# Schizosaccharomyces pombe ght8, Probable high-affinity hexose transporter ght8, mitochondrial [Q9P3U7]

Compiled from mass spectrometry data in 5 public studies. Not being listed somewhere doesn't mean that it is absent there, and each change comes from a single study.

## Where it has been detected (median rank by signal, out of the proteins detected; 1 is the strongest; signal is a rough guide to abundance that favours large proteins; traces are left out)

  cultured cells [no. 1200 of 2400 (3 studies, 920 to 1800)]

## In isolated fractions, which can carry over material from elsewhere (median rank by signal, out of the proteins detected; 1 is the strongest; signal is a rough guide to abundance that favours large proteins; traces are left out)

  cultured cells, culture medium [no. 220 of 2800 (1 study)]

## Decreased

  phosphate-free medium for 4 h vs before starvation — Schizosaccharomyces pombe whole-cell lysates — 1.3-fold
  phosphate-free medium for 8 h vs before starvation — Schizosaccharomyces pombe whole-cell lysates — 1.8-fold
  phosphate-free medium for 12 h vs before starvation — Schizosaccharomyces pombe whole-cell lysates — 2.8-fold
  phosphate-free medium for 24 h vs before starvation — Schizosaccharomyces pombe whole-cell lysates — 5-fold
  phosphate starvation for 12 h vs phosphate-replete medium — culture medium of Schizosaccharomyces pombe cells grown in defined synthetic medium for 12 h — 1.6-fold (n=3)